LOC100790952, Succinate--CoA ligase in Glycine max [I1LYN0]

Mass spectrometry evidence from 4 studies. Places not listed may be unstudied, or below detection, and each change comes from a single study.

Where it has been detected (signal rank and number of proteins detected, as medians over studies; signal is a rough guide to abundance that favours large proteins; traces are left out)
• leaf [#1000 of 7200 (1 study)]
• root [#1000 of 5500 (1 study)]
• alternative protein food [#1100 of 4300 (1 study)]
• radicle [#1600 of 3100 (1 study)]